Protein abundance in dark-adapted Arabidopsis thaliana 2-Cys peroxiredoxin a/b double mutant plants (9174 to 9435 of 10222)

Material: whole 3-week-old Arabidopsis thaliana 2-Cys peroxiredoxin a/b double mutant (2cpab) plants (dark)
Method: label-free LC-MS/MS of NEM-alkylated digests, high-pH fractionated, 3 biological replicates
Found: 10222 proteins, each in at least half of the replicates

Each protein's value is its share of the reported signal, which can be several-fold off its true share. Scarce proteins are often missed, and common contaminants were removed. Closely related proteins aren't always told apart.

PRA1 family protein A1 (PRA1A1): 2.1 ppm; Choline transporter protein 1 (CHER1): 2.1 ppm, seen in 2 of 3; At2g01870 (At2g01870): 2.1 ppm; MLO-like protein 8 (MLO8): 2.1 ppm; RNA-binding (RRM/RBD/RNP motifs) family protein (MNJ7.21): 2.1 ppm; Tetratricopeptide repeat (TPR)-containing protein (ENA): 2.1 ppm; Lysine-specific demethylase JMJ29 (JMJ29): 2.1 ppm, seen in 2 of 3; Polynucleotidyl transferase, ribonuclease H-like superfamily protein (ERI-1): 2.1 ppm; Protein STRICTOSIDINE SYNTHASE-LIKE 1 (SSL1): 2.1 ppm; PBS1-like 1 (PBL1): 2.1 ppm; Kinetochore protein NDC80 homolog (NDC80): 2.1 ppm; Uncharacterized protein (At4g37440): 2.1 ppm; AT1g27100/T7N9_16 (At5g54855): 2.1 ppm; Altered inheritance of mitochondria protein 24, mitochondrial (PAWH1): 2.1 ppm; Coumaroyl-CoA:anthocyanidin 3-O-glucoside-6''-O-coumaroyltransferase 2 (3AT2): 2.1 ppm; CASP-like protein 2A1 (At1g17200): 2.1 ppm; Potassium transporter 3 (POT3): 2.1 ppm; Pectinesterase 1 (PME1): 2.1 ppm; At1g07030 (MIT2): 2.1 ppm.
RNA-binding KH domain-containing protein (HEN4): 2.1 ppm; Ribosomal RNA-processing protein 8 (MNF13.4): 2.1 ppm; Zinc finger CCCH domain-containing protein 26 (ZFN2): 2.1 ppm; AT5g19120/T24G5_20 (At5g19120): 2.1 ppm; Calcium-dependent lipid-binding (CaLB domain) family protein (At2g40815): 2.1 ppm; APRATAXIN-like protein (APTX): 2.1 ppm; ABC transporter G family member 24 (ABCG24): 2.1 ppm; Ubiquitin carboxyl-terminal hydrolase 25 (UBP25): 2.1 ppm; Probable aminotransferase ACS12 (ACS12): 2.1 ppm; AT4G01090 protein (At4g01090): 2.1 ppm; Protein S40-5 (S40-5): 2.1 ppm, seen in 2 of 3; WD-40 repeat-containing protein MSI5 (MSI5): 2.1 ppm; Jagunal-like protein (At5g51510/K17N15_6): 2.1 ppm; Expressed protein (At3g22450): 2 ppm, seen in 2 of 3; Probable aquaporin PIP2-8 (PIP2-8): 2 ppm; Calcium-transporting ATPase 3, endoplasmic reticulum-type (ECA3): 2 ppm; Stress response protein (At1g60640): 2 ppm; Mitochondrial intermediate peptidase, mitochondrial (OCT1): 2 ppm; Probable sugar phosphate/phosphate translocator At3g17430 (At3g17430): 2 ppm, seen in 2 of 3.
Nicotinamidase 1 (NIC1): 2 ppm; Helicase/SANT-associated, DNA binding protein (ATEAF1A): 2 ppm; Ubiquitin carboxyl-terminal hydrolase (UBP7): 2 ppm; Beta-glucosidase 15 (BGLU15): 2 ppm; AP2/ERF and B3 domain-containing transcription repressor RAV2 (RAV2): 2 ppm; Probable transcription factor At1g66420 (At1g66420): 2 ppm; ER membrane protein complex subunit 6 (At5g49540): 2 ppm, seen in 2 of 3; Bifunctional inhibitor/lipid-transfer protein/seed storage 2S albumin superfamily protein (At3g22142): 2 ppm, seen in 2 of 3; Cytochrome P450 family protein (CYP702A1): 2 ppm; BEL1-like homeodomain protein 10 (BLH10): 2 ppm, seen in 2 of 3; Glutamyl-tRNA(Gln) amidotransferase subunit C, chloroplastic/mitochondrial (GATC): 2 ppm; TRAF-like family protein (A_TM018A10.12): 2 ppm; NADH-ubiquinone oxidoreductase chain 3 (ND3): 2 ppm, seen in 2 of 3; AT5G58005 protein (At5g58005): 2 ppm; Serine/threonine-protein phosphatase PP1 isozyme 6 (TOPP6): 2 ppm; LEAF RUST 10 DISEASE-RESISTANCE LOCUS RECEPTOR-LIKE PROTEIN KINASE-like 1.4 (LRK10L-1.4): 2 ppm, seen in 2 of 3; Signal peptidase complex subunit 2 (At4g04200): 2 ppm; Phytochrome B (Phytochrome): 2 ppm; U-box domain-containing protein 3 (PUB3): 2 ppm.
Expressed protein (AT2G27590): 2 ppm; Beta-carotene 3-hydroxylase 1, chloroplastic (BETA-OHASE 1): 2 ppm; Serine/threonine-protein kinase PBL34 (PBL34): 2 ppm; RNA/RNP complex-1-interacting phosphatase (At3g52070): 2 ppm; Nuclear poly(A) polymerase 4 (PAPS4): 2 ppm; Homeodomain-like superfamily protein (At3g24860): 2 ppm, seen in 2 of 3; At4g00670 (At4g00670): 2 ppm; Transmembrane emp24 domain-containing protein p24delta7 (At1g14010): 2 ppm; Stomatal closure actin-binding-like protein (At2g40820): 2 ppm; Polyprenol reductase (PPRD2): 2 ppm; Probable WRKY transcription factor 32 (WRKY32): 2 ppm, seen in 2 of 3; Ethylene response sensor 1 (ERS1): 2 ppm, seen in 2 of 3; P-loop containing nucleoside triphosphate hydrolases superfamily protein (RH17): 2 ppm; PfkB-like carbohydrate kinase family protein (At4g28706): 2 ppm; Ribulose bisphosphate carboxylase large chain, catalytic domain-containing protein (At2g07732): 2 ppm, seen in 2 of 3; Pentatricopeptide repeat-containing protein At3g18970 (PCMP-E93): 2 ppm; DUF21 domain-containing protein At1g55930, chloroplastic (CBSDUFCH2): 2 ppm, seen in 2 of 3; Peroxidase 59 (PER59): 2 ppm; At3g26850 (At3g26850): 2 ppm, seen in 2 of 3.
SCD6 protein-like protein (At4g19360): 2 ppm, seen in 2 of 3; Metacaspase-5 (AMC5): 2 ppm, seen in 2 of 3; Zinc ion binding protein (At2g44580): 2 ppm; Cell division control protein 48 homolog B (CDC48B): 2 ppm; Embryo defective 1703 (F15G16.170): 2 ppm; Sm-like protein LSM1B (LSM1B): 1.9 ppm; WRKY DNA-binding protein 57 (WRKY57): 1.9 ppm; AT5g50150/MPF21_17 (LOTR1): 1.9 ppm; AT3g61200/T20K12_100 (T20K12.100): 1.9 ppm; LEC14B homolog (AT4G03020): 1.9 ppm; DNAse I-like superfamily protein (AT4G30900): 1.9 ppm; Hydroxyproline-rich glycoprotein family protein (At1g31310): 1.9 ppm; At4g26660 (At4g26660): 1.9 ppm; DNAJ heat shock N-terminal domain-containing protein (At1g77020): 1.9 ppm; Transmembrane protein (T5E8_70): 1.9 ppm; Probable receptor-like serine/threonine-protein kinase At4g34500 (At4g34500): 1.9 ppm, seen in 2 of 3; Scarecrow-like protein 1 (SCL1): 1.9 ppm; Transcription initiation factor TFIID subunit (At5g65540): 1.9 ppm; Methyltransferase family protein (DL3040W): 1.9 ppm.
Protein DMR6-LIKE OXYGENASE 1 (DLO1): 1.9 ppm, seen in 2 of 3; Protein TIFY (TIFY7): 1.9 ppm; Glycosyltransferase (At1g73740): 1.9 ppm; At5g46230 (MPL12.1): 1.9 ppm, seen in 2 of 3; F25I16.5 protein (At1g18610): 1.9 ppm, seen in 2 of 3; DNA mismatch repair protein MutS, type 2 (At1g65070): 1.9 ppm; Carbonic anhydrase (BCA6): 1.9 ppm; AAA-type ATPase family protein (AT1G02890): 1.9 ppm; Disease resistance protein ADR2 (ADR2): 1.9 ppm; Copine (Calcium-dependent phospholipid-binding protein) family (RGLG5): 1.9 ppm; Pyridoxal phosphate (PLP)-dependent transferases superfamily protein (At2g23520): 1.9 ppm, seen in 2 of 3; Non-specific phospholipase C2 (NPC2): 1.9 ppm, seen in 2 of 3; Rab GTPase-like A5A protein (RABA5E): 1.9 ppm; Dof zinc finger protein DOF5.1 (DOF5.1): 1.9 ppm, seen in 2 of 3; ATP-dependent RNA helicase DEAH13 (FAS4): 1.9 ppm; Probable xyloglucan galactosyltransferase GT17 (GT17): 1.9 ppm, seen in 2 of 3; Ribosomal RNA-processing protein 40 (AT4G32175): 1.9 ppm, seen in 2 of 3; Serine/threonine-protein kinase TOUSLED (TOUSLED): 1.9 ppm; At1g14170 (At1g14170): 1.9 ppm.
Cytochrome P450 72A11 (CYP72A11): 1.9 ppm; Casein kinase 1-like protein 11 (CKL11): 1.9 ppm; Rapid alkalinization factor 23 (RALF23): 1.9 ppm, seen in 2 of 3; Formin-like protein (MBK20.22): 1.9 ppm; Transcription factor IIIC, subunit 5 (At5g24450): 1.9 ppm, seen in 2 of 3; Nucleolin like 2 (NUC-L2): 1.9 ppm; PAPA-1-like family protein / zinc finger (HIT type) family protein (At3g06660): 1.9 ppm; Basic-leucine zipper (BZIP) transcription factor family protein (EEL): 1.8 ppm; Serine/threonine-protein phosphatase (PPX2): 1.8 ppm, seen in 2 of 3; Transmembrane protein, putative (DUF594) (MFC19.15): 1.8 ppm; Fanconi anemia group D2 protein (MLP3.2): 1.8 ppm; Mannan endo-1,4-beta-mannosidase 2 (MAN2): 1.8 ppm; ARM repeat superfamily protein (AT1G12930): 1.8 ppm; Pentatricopeptide repeat (PPR) superfamily protein (MZF18.6): 1.8 ppm; Ubiquitin carboxyl-terminal hydrolase 5 (UBP5): 1.8 ppm; HVA22-like protein e (HVA22E): 1.8 ppm; Calcineurin-like metallo-phosphoesterase superfamily protein (AT4G11800): 1.8 ppm; ceramide glucosyltransferase (GCS): 1.8 ppm; F-box protein MAX2 (MAX2): 1.8 ppm.
AT1G22750 protein (At1g22750): 1.8 ppm; Geranylgeranyl pyrophosphate synthase 6, mitochondrial (GGPP6): 1.8 ppm; Ubiquitin-conjugating enzyme E2 13 (UBC13): 1.8 ppm; AT1G12760 protein (At1g12760): 1.8 ppm; Cysteine-rich receptor-like protein kinase 6 (CRK6): 1.8 ppm, seen in 2 of 3; Zinc metalloproteinase-like protein (MXH1.3): 1.8 ppm; Protein kinase superfamily protein (At5g56890): 1.8 ppm; Disease resistance protein (CC-NBS-LRR class) family (NRG11): 1.8 ppm; Terpenoid synthase 17 (TPS17): 1.8 ppm; C2 domain-containing protein / GRAM domain-containing protein (BAGP1): 1.8 ppm, seen in 2 of 3; Gb|AAC95187.1 (At5g59020): 1.8 ppm; Protein RRP6-like 3 (RRP6L3): 1.8 ppm, seen in 2 of 3; RNA polymerase Rpb7 N-terminal domain-containing protein (NRPC7): 1.8 ppm; Proteinase inhibitor I25, cystatin, conserved region (MHM17.2): 1.8 ppm; Type I inositol polyphosphate 5-phosphatase 13 (IP5P13): 1.8 ppm, seen in 2 of 3; Tetratricopeptide repeat (TPR)-like superfamily protein (SKI3): 1.8 ppm, seen in 2 of 3; Helicase with zinc finger protein (At2g46420): 1.8 ppm; Exostosin family protein (ARAD2): 1.8 ppm, seen in 2 of 3; BEL1-like homeodomain protein 4 (BLH4): 1.8 ppm, seen in 2 of 3.
Alpha/beta-Hydrolases superfamily protein (AT1G73920): 1.8 ppm, seen in 2 of 3; Threonylcarbamoyladenosine tRNA methylthiotransferase (AT1G72090): 1.8 ppm; Leucine-rich repeat protein kinase family protein (MQB2.1): 1.8 ppm, seen in 2 of 3; Ras-related protein RABA5a (RABA5A): 1.8 ppm; Rhamnogalacturonan I rhamnosyltransferase 1 (RRT2): 1.8 ppm, seen in 2 of 3; Hydroxyproline-rich glycoprotein family protein (At4g04980): 1.8 ppm; strictosidine synthase (At1g74010): 1.8 ppm, seen in 2 of 3; DUF3754 family protein, putative (DUF3754) (At2g46915): 1.8 ppm; RNA polymerase II C-terminal domain phosphatase-like 3 (CPL3): 1.8 ppm; UDP-glycosyltransferase 75B2 (UGT75B2): 1.8 ppm, seen in 2 of 3; Factor of DNA methylation 2 (FDM2): 1.8 ppm, seen in 2 of 3; Protein PELOTA 1 (PEL1): 1.8 ppm; Protein OBERON 2 (OBE2): 1.8 ppm; Putative F-box protein At4g29970 (At4g29970): 1.8 ppm; PHD finger-like protein (At4g35510): 1.8 ppm; mRNA cap guanine-N(7) methyltransferase 2 (At3g52210): 1.8 ppm; UDP-glycosyltransferase 73C2 (UGT73C2): 1.8 ppm; At5g41960 (MJC20.6): 1.8 ppm; At5g59610 (DJC73): 1.8 ppm.
Protein argonaute 10 (AGO10): 1.8 ppm; Uncharacterized protein At2g41960 (AT2G41960): 1.8 ppm, seen in 2 of 3; Probable 3-beta-hydroxysteroid-Delta(8),Delta(7)-isomerase (At1g20050): 1.8 ppm; Transcription factor TCP2 (TCP2): 1.8 ppm; NAD(P)-binding Rossmann-fold superfamily protein (MRG7.17): 1.8 ppm; Emb|CAB86628.1 (MWF20.8): 1.8 ppm; Ankyrin repeat family protein (At3g24210): 1.8 ppm; Calmodulin-binding protein 60 D (CBP60D): 1.8 ppm; UDP-glucuronate 4-epimerase 4 (GAE4): 1.8 ppm; N-acetyl-D-glucosamine kinase (AT1G30540): 1.8 ppm; PHD finger family protein (AT3G17460): 1.8 ppm, seen in 2 of 3; SANT domain-containing protein (At1g10820): 1.8 ppm; Transducin/WD40 repeat-like superfamily protein (FY): 1.7 ppm; Beta-glucuronosyltransferase GlcAT14C (GLCAT14C): 1.7 ppm, seen in 2 of 3; Protein AUXIN SIGNALING F-BOX 3 (AFB3): 1.7 ppm, seen in 2 of 3; Glycosyltransferase (UGT73B5): 1.7 ppm; adenine phosphoribosyltransferase (APT2): 1.7 ppm; RPS5-like 1 (RFL1): 1.7 ppm, seen in 2 of 3; UDP-N-acetylglucosamine diphosphorylase 2 (GLCNAC1PUT2): 1.7 ppm.
ARM-repeat/Tetratricopeptide repeat (TPR)-like protein (At5g10200): 1.7 ppm; Protein phosphatase 1 regulatory inhibitor subunit PPP1R8 homolog (At5g47790): 1.7 ppm, seen in 2 of 3; F-box protein At3g03040 (At3g03040): 1.7 ppm; Homeobox protein BEL1 homolog (BEL1): 1.7 ppm; Beta-glucosidase 20 (BGLU20): 1.7 ppm; Pentatricopeptide repeat-containing protein At5g13270, chloroplastic (PCMP-H90): 1.7 ppm; Iron-sulfur protein required for NADH dehydrogenase, mitochondrial (INDH): 1.7 ppm, seen in 2 of 3; Probable glutamate carboxypeptidase LAMP1 (LAMP1): 1.7 ppm; Repressor of RNA polymerase III transcription (At5g13240): 1.7 ppm; glutathione transferase (GSTF5): 1.7 ppm; Tetratricopeptide repeat (TPR)-like superfamily protein (At2g47440): 1.7 ppm; Cysteine protease (At3g59950): 1.7 ppm; ABC transporter B family member 14 (ABCB14): 1.7 ppm; F16L1.9 protein (At1g22180): 1.7 ppm; ERAD-associated E3 ubiquitin-protein ligase HRD1A (HRD1A): 1.7 ppm; Non-lysosomal glucosylceramidase (At5g49900): 1.7 ppm; FBD, F-box and Leucine Rich Repeat domains containing protein (FOF2): 1.7 ppm; Glycosyltransferase (RGXT3): 1.7 ppm, seen in 2 of 3; Protein HUA2-LIKE 3 (HULK3): 1.7 ppm.
Protein YIP (AT2G36300): 1.7 ppm; Pentatricopeptide repeat-containing protein At5g55740, chloroplastic (CRR21): 1.7 ppm; Formin-like protein (MBK20.20): 1.7 ppm; Hyperosmolality-gated Ca2+ permeable channel 1.8 (OSCA1.8): 1.7 ppm; Large ribosomal subunit protein eL36y (RPL36B): 1.7 ppm; UDP-glycosyltransferase 73C1 (UGT73C1): 1.7 ppm; AFG1-like ATPase family protein (At4g28070): 1.7 ppm; Flotillin-like protein 2 (FLOT2): 1.7 ppm; Caldesmon-like protein (At4g25070): 1.7 ppm; Paired amphipathic helix Sin3-like protein (SNL6): 1.7 ppm; Amino-terminal region of chorein (AT3G20720): 1.7 ppm; ARM-repeat/Tetratricopeptide repeat (TPR)-like protein (F3A4.110): 1.7 ppm; Probable E3 ubiquitin ligase SUD1 (SUD1): 1.7 ppm, seen in 2 of 3; Protein NRT1/ PTR FAMILY 6.3 (NPF6.3): 1.7 ppm, seen in 2 of 3; Probable calcium-binding protein CML23 (CML23): 1.7 ppm, seen in 2 of 3; Diacylglycerol O-acyltransferase 2 (DGAT2): 1.7 ppm; ARM repeat superfamily protein (At4g30990): 1.7 ppm; Actin cytoskeleton-regulatory complex pan-like protein (F11F12.2): 1.7 ppm, seen in 2 of 3; E3 ubiquitin protein ligase DRIP2 (DRIP2): 1.7 ppm.
Transcription factor TCP23 (TCP23): 1.7 ppm; Receptor like protein (RLP41): 1.7 ppm; At2g24400 (SAUR38): 1.7 ppm; RUN/FYVE domain protein (AT1G27850): 1.7 ppm; Zinc knuckle (CCHC-type) family protein (F22J12_30): 1.7 ppm; Protein kinase ATN1-like protein (T3A5.100): 1.7 ppm, seen in 2 of 3; Protein NRT1/ PTR FAMILY 6.4 (NPF6.4): 1.7 ppm; ER lumen protein retaining receptor family protein (At2g21190): 1.6 ppm, seen in 2 of 3; Ribosomal protein L31 (At5g55125): 1.6 ppm; Sugar transport protein 13 (STP13): 1.6 ppm, seen in 2 of 3; At3g12510 (T2E22.17): 1.6 ppm, seen in 2 of 3; D-alanine-D-alanine ligase family (At3g08840): 1.6 ppm; Transducin/WD40 repeat-like superfamily protein (At4g21520): 1.6 ppm; Transmembrane protein (At5g08440): 1.6 ppm; At5g62910 (MQB2.23): 1.6 ppm, seen in 2 of 3; Peptide methionine sulfoxide reductase B8 (MSRB8): 1.6 ppm, seen in 2 of 3; Sugar transporter ERD6-like 17 (SFP1): 1.6 ppm; Tetratricopeptide repeat (TPR)-like superfamily protein (APPR6): 1.6 ppm, seen in 2 of 3; Probable FBD-associated F-box protein At1g32375 (At1g32375): 1.6 ppm.
Sugar transporter ERD6-like 6 (At1g75220): 1.6 ppm, seen in 2 of 3; Expansin-A22 (EXPA22): 1.6 ppm; TMPIT-like protein (AT1G33230): 1.6 ppm, seen in 2 of 3; Serine carboxypeptidase-like 5 (SCPL5): 1.6 ppm; Bifunctional inhibitor/lipid-transfer protein/seed storage 2S albumin superfamily protein (At4g22490): 1.6 ppm; Protein IQ-DOMAIN 13 (IQD13): 1.6 ppm; Transmembrane protein (F28O9.250): 1.6 ppm; Cofactor-independent phosphoglycerate mutase (MJI6.21): 1.6 ppm; Early light-induced protein 1, chloroplastic (ELIP1): 1.6 ppm, seen in 2 of 3; Neutral ceramidase (ATNCER1): 1.6 ppm; Lysine-specific demethylase JMJ27 (JMJ27): 1.6 ppm; Man1-Src1p-carboxy-terminal domain protein (At5g46560): 1.6 ppm; Protein RST1 (RST1): 1.6 ppm; Serine/threonine-protein kinase D6PKL2 (D6PKL2): 1.6 ppm; tRNA/rRNA methyltransferase (SpoU) family protein (TRM3): 1.6 ppm.